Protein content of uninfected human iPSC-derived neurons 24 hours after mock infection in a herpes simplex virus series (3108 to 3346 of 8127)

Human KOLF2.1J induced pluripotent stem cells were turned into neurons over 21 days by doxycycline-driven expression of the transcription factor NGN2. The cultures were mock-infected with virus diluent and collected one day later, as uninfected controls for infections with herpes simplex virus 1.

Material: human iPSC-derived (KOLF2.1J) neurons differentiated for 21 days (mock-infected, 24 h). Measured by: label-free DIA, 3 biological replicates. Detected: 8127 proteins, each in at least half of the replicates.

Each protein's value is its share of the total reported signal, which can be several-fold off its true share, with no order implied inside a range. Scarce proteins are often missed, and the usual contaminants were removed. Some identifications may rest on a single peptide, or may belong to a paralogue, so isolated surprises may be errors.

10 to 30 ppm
- Aladin (AAAS)
- Phospholipid-transporting ATPase ABCA3 (ABCA3)
- ATP-binding cassette sub-family F member 3 (ABCF3)
- Monoacylglycerol lipase ABHD6 (ABHD6)
- Long-chain-fatty-acid--CoA ligase 6 (ACSL6)
- Adhesion G-protein coupled receptor G2 (ADGRG2)
- Activity-dependent neuroprotector homeobox protein (ADNP)
- ADP-dependent glucokinase (ADPGK)
- Protein argonaute-1 (AGO1)
- Cytosolic 10-formyltetrahydrofolate dehydrogenase (ALDH1L1/ALDH1L2)
- Alpha-1,3/1,6-mannosyltransferase ALG2 (ALG2)
- Anaphase-promoting complex subunit 4 (ANAPC4)
- tRNA endonuclease ANKZF1 (ANKZF1)
- Brefeldin A-inhibited guanine nucleotide-exchange protein 3 (ARFGEF3)
- Rho GTPase-activating protein 12 (ARHGAP12)
- Rho GTPase-activating protein 32 (ARHGAP32)
- Rho guanine nucleotide exchange factor 18 (ARHGEF18)
- AT-rich interactive domain-containing protein 1A (ARID1A)
- Activating signal cointegrator 1 complex subunit 2 (ASCC2)
- Isoaspartyl peptidase/L-asparaginase (ASRGL1)
- Autophagy-related protein 2 homolog B (ATG2B)
- Plasma membrane calcium-transporting ATPase 2 (ATP2B2)
- Renin receptor (ATP6AP2)
- Apoptosis regulator BAX (BAX)
- Ribosome biogenesis protein BRX1 homolog (BRIX1)
- Protein C19orf12 (C19orf12)
- Cullin-associated NEDD8-dissociated protein 2 (CAND2)
- Capping protein, Arp2/3 and myosin-I linker protein 3 (CARMIL3)
- Coiled-coil domain-containing protein 43 (CCDC43)
- Mitochondrial potassium channel (CCDC51)
- CD59 glycoprotein (CD59)
- Cdc42 effector protein 4 (CDC42EP4)
- Cyclin-dependent kinase 16 (CDK16)
- CCAAT/enhancer-binding protein zeta (CEBPZ)
- Centrosomal protein of 97 kDa (CEP97)
- Calcium homeostasis endoplasmic reticulum protein (CHERP)
- Clavesin-1 (CLVS1)
- Cap-specific mRNA (nucleoside-2'-O-)-methyltransferase 1 (CMTR1)
- Metal transporter CNNM2 (CNNM2)
- CCR4-NOT transcription complex subunit 3 (CNOT3)
- Contactin-5 (CNTN5)
- Cytochrome c oxidase assembly factor 7 (COA7)
- COP9 signalosome complex subunit 7a (COPS7A)
- Cytochrome c oxidase subunit 6B1 (COX6B1)
- Cleavage stimulation factor subunit 1 (CSTF1)
- RNA polymerase-associated protein CTR9 homolog (CTR9)
- CTTNBP2 N-terminal-like protein (CTTNBP2NL)
- Death-associated protein kinase 1 (DAPK1)
- DCN1-like protein 2 (DCUN1D2/DCUN1D1)
- Triacylglycerol hydrolase DDHD2 (DDHD2)
- Probable ATP-dependent RNA helicase DDX27 (DDX27)
- ATP-dependent RNA helicase DDX50 (DDX50)
- Diacylglycerol kinase epsilon (DGKE)
- Protein dispatched homolog 2 (DISP2)
- DmX-like protein 1 (DMXL1)
- DnaJ homolog subfamily B member 4 (DNAJB4)
- DNA (cytosine-5)-methyltransferase 1 (DNMT1)
- Diphthine methyl ester synthase (DPH5)
- Dipeptidyl peptidase 2 (DPP7)
- Dual specificity protein phosphatase 12 (DUSP12)
- Segment polarity protein dishevelled homolog DVL-1 (DVL1)
- Nondiscriminating glutamyl-tRNA synthetase EARS2, mitochondrial (EARS2)
- ER membrane protein complex subunit 4 (EMC4)
- ER membrane protein complex subunit 8 (EMC8)
- Echinoderm microtubule-associated protein-like 2 (EML2)
- Ena/VASP-like protein (EVL)
- Exosome complex component 10 (EXOSC10)
- Exosome complex component RRP43 (EXOSC8)
- Ezrin (EZR)
- Protein FAM3C (FAM3C)
- F-box/LRR-repeat protein 16 (FBXL16)
- F-box only protein 7 (FBXO7)
- Filamin-B (FLNB)
- Focadhesin (FOCAD)
- FAD-dependent oxidoreductase domain-containing protein 1 (FOXRED1)
- Gamma-aminobutyric acid receptor-associated protein-like 1 (GABARAPL1)
- Gamma-aminobutyric acid type B receptor subunit 1 (GABBR1)
- Gamma-aminobutyric acid type B receptor subunit 2 (GABBR2)
- Cyclin-G-associated kinase (GAK)
- Glycine amidinotransferase, mitochondrial (GATM)
- Non-lysosomal glucosylceramidase (GBA2)
- Golgi-specific brefeldin A-resistance guanine nucleotide exchange factor 1 (GBF1)
- GTP cyclohydrolase 1 (GCH1)
- Gem-associated protein 4 (GEMIN4)
- Glutamine synthetase (GLUL)
- Golgi pH regulator A (GPR89A/GPR89B)
- Glycogenin-1 (GYG1)
- HCLS1-associated protein X-1 (HAX1)
- Holocytochrome c-type synthase (HCCS)
- Insulin gene enhancer protein ISL-1 (ISL1)
- Bifunctional peptidase and (3S)-lysyl hydroxylase JMJD7 (JMJD7)
- Kazrin (KAZN)
- Kelch repeat and BTB domain-containing protein 3 (KBTBD3)
- E3 ubiquitin-protein ligase KCMF1 (KCMF1)
- 3-ketodihydrosphingosine reductase (KDSR)
- Alpha-ketoglutarate dehydrogenase component 4 (KGD4)
- Kinesin light chain 4 (KLC4)
- LETM1 domain-containing protein 1 (LETMD1)
- Lipase maturation factor 1 (LMF1)
- Leucyl-cystinyl aminopeptidase (LNPEP)
- U6 snRNA-associated Sm-like protein LSm1 (LSM1)
- Complex III assembly factor LYRM7 (LYRM7)
- ADP-ribose glycohydrolase MACROD2 (MACROD2)
- MAM domain-containing glycosylphosphatidylinositol anchor protein 1 (MDGA1)
- Protein MEMO1 (MEMO1)
- Protein-L-histidine N-pros-methyltransferase (METTL9)
- Lactadherin (MFGE8)
- MOB kinase activator 2 (MOB2)
- MOB kinase activator 3A (MOB3A)
- Mitochondrial pyruvate carrier 1 (MPC1)
- Large ribosomal subunit protein bL20m (MRPL20)
- Large ribosomal subunit protein mL54 (MRPL54)
- Small ribosomal subunit protein mS35 (MRPS35)
- DNA mismatch repair protein Msh3 (MSH3)
- Cytochrome b (MT-CYB)
- Serine/threonine-protein kinase mTOR (MTOR)
- N-alpha-acetyltransferase 25, NatB auxiliary subunit (NAA25)
- NADH dehydrogenase [ubiquinone] 1 beta subcomplex subunit 7 (NDUFB7)
- Negative elongation factor B (NELFB)
- Protein NipSnap homolog 3B (NIPSNAP3B/NIPSNAP3A)
- 7-methylguanosine phosphate-specific 5'-nucleotidase (NT5C3B)
- Nuclear pore complex protein Nup214 (NUP214)
- Noelin (OLFM1)
- Opioid-binding protein/cell adhesion molecule (OPCML)
- Oxysterol-binding protein 2 (OSBP2)
- Oxysterol-binding protein-related protein 6 (OSBPL6)
- Oxidation resistance protein 1 (OXR1)
- Serine/threonine-protein kinase PAK 5 (PAK5/PAK4)
- Pantothenate kinase 1 (PANK1)
- Poly(A) polymerase alpha (PAPOLA)
- Partitioning defective 6 homolog beta (PARD6B/PARD6G)
- Protein RRP5 homolog (PDCD11)
- Programmed cell death protein 2-like (PDCD2L)
- Dual specificity calcium/calmodulin-dependent 3',5'-cyclic nucleotide phosphodiesterase 1B (PDE1B)
- Phosphoglycerate mutase 2 (PGAM2)
- PH-interacting protein (PHIP/BRWD1)
- E3 SUMO-protein ligase PIAS4 (PIAS4)
- GPI-anchor transamidase component PIGT (PIGT)
- Phosphatidylinositol 3-kinase regulatory subunit alpha (PIK3R1)
- Lysosomal phospholipase A and acyltransferase (PLA2G15)
- 1-phosphatidylinositol 4,5-bisphosphate phosphodiesterase beta-4 (PLCB4)
- Inactive phospholipase C-like protein 2 (PLCL2)
- Pleckstrin homology domain-containing family A member 1 (PLEKHA1)
- Pleckstrin homology domain-containing family A member 8 (PLEKHA8)
- Multifunctional procollagen lysine hydroxylase and glycosyltransferase LH3 (PLOD3)
- Phosphomannomutase 2 (PMM2)
- DNA-directed RNA polymerase II subunit RPB1 (POLR2A)
- Peptidyl-prolyl cis-trans isomerase-like 4 (PPIL4)
- Lysosomal thioesterase PPT2 (PPT2)
- Peroxiredoxin-4 (PRDX4)
- Serine/threonine-protein kinase D3 (PRKD3/PRKD2)
- U4/U6 small nuclear ribonucleoprotein Prp3 (PRPF3)
- Protein PRRC2C (PRRC2C)
- PH and SEC7 domain-containing protein 3 (PSD3)
- Presenilin-2 (PSEN2)
- Prostaglandin F2 receptor negative regulator (PTGFRN)
- Receptor-type tyrosine-protein phosphatase alpha (PTPRA)
- Receptor-type tyrosine-protein phosphatase gamma (PTPRG)
- Pumilio homolog 1 (PUM1)
- Transcriptional activator protein Pur-alpha (PURA)
- Transcriptional regulator QRICH1 (QRICH1)
- Queuine tRNA-ribosyltransferase accessory subunit 2 (QTRT2)
- Rab GTPase-binding effector protein 1 (RABEP1)
- Rab-like protein 2A (RABL2A/RABL2B)
- Rab-like protein 3 (RABL3)
- Retinoblastoma-binding protein 5 (RBBP5)
- RNA-binding protein 26 (RBM26)
- RNA-binding protein 6 (RBM6)
- Rabenosyn-5 (RBSN)
- Reticulocalbin-1 (RCN1)
- Retinol dehydrogenase 14 (RDH14)
- Man(5)GlcNAc(2)-PP-dolichol translocation protein RFT1 (RFT1)
- Regulating synaptic membrane exocytosis protein 3 (RIMS3)
- E3 ubiquitin-protein ligase BRE1A (RNF20)
- Ribosomal protein uL30-like (RPL7L1)
- Small ribosomal subunit protein eS4, Y isoform 1 (RPS4Y1)
- Regulatory-associated protein of mTOR (RPTOR)
- Ribosomal RNA processing protein 1 homolog B (RRP1B)
- Scaffold attachment factor B2 (SAFB2)
- U4/U6.U5 tri-snRNP-associated protein 1 (SART1)
- Protein SCAI (SCAI)
- SH2B adapter protein 1 (SH2B1)
- SH3 and multiple ankyrin repeat domains protein 2 (SHANK2)
- Solute carrier family 12 member 6 (SLC12A6)
- Mitochondrial dicarboxylate carrier (SLC25A10)
- Mitochondrial adenyl nucleotide antiporter SLC25A23 (SLC25A23)
- Cationic amino acid transporter 3 (SLC7A3)
- SWI/SNF-related matrix-associated actin-dependent regulator of chromatin subfamily A member 1 (SMARCA1)
- Nonsense-mediated mRNA decay factor SMG8 (SMG8)
- SNW domain-containing protein 1 (SNW1)
- Sorting nexin-17 (SNX17)
- Sortilin (SORT1)
- Son of sevenless homolog 2 (SOS2/SOS1)
- Signal peptidase complex subunit 1 (SPCS1)
- Maspardin (SPG21)
- SRSF protein kinase 1 (SRPK1)
- Serine/arginine repetitive matrix protein 1 (SRRM1)
- Translocon-associated protein subunit gamma (SSR3)
- Serine/threonine-protein kinase 38 (STK38)
- Small vasohibin-binding protein (SVBP)
- Synaptotagmin-3 (SYT3)
- TGF-beta-activated kinase 1 and MAP3K7-binding protein 1 (TAB1)
- TATA-binding protein-associated factor 2N (TAF15)
- TBC1 domain family member 10A (TBC1D10A)
- TBC1 domain family member 15 (TBC1D15)
- Ribosome quality control complex subunit TCF25 (TCF25)
- Tectonin beta-propeller repeat-containing protein 1 (TECPR1)
- Alpha-tectorin (TECTA)
- Telomere length regulation protein TEL2 homolog (TELO2)
- THO complex subunit 6 (THOC6)
- Thimet oligopeptidase (THOP1)
- Ceramide synthase (TLCD3B)
- TNF receptor-associated factor 6 (TRAF6)
- Trafficking protein particle complex subunit 2-like protein (TRAPPC2L)
- Trafficking protein particle complex subunit 6B (TRAPPC6B)
- Telomerase RNA component interacting RNase (TRIR)
- Transformation/transcription domain-associated protein (TRRAP)
- Tetraspanin-18 (TSPAN18)
- Tetraspanin-31 (TSPAN31/TSPAN13)
- Tetratricopeptide repeat protein 7B (TTC7B)
- Tetratricopeptide repeat protein 9C (TTC9C)
- Thioredoxin reductase 2, mitochondrial (TXNRD2)
- Thymidylate synthase (TYMS)
- UDP-N-acetylhexosamine pyrophosphorylase (UAP1)
- Ubiquitin-conjugating enzyme E2 R2 (UBE2R2/CDC34)
- UBX domain-containing protein 4 (UBXN4)
- Ufm1-specific protease 2 (UFSP2)
- Protein unc-119 homolog A (UNC119)
- Guanine nucleotide exchange factor VAV2 (VAV2)
- Neurosecretory protein VGF (VGF)
- Vacuole membrane protein 1 (VMP1)
- Vacuolar protein sorting-associated protein 41 homolog (VPS41)
- Vesicle transport through interaction with t-SNAREs homolog 1A (VTI1A)
- WD repeat-containing protein 41 (WDR41)
- Pre-mRNA-splicing factor SYF1 (XAB2)
- Protein YIF1B (YIF1B)
- Protein YIPF5 (YIPF5)
- Zinc finger CCCH domain-containing protein 4 (ZC3H4)
- Zinc finger CCCH domain-containing protein 7B (ZC3H7B)